Title: UBE2Z UBC core domain-containing protein in Gallus gallus [E1BQ87]

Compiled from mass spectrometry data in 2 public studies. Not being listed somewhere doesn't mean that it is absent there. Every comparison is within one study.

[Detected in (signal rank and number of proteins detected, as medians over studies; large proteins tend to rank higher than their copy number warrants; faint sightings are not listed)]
• brain [no. 4300 of 6300 (1 study)]

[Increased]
• day 15 vs day 1 of chondrogenic culture — chondrogenic micromass cultures from chicken embryonic limb bud chondroprogenitor cells — 1.9× (n=3)
• day 6 vs day 1 of chondrogenic culture — chondrogenic micromass cultures from chicken embryonic limb bud chondroprogenitor cells — 1.6× (n=3)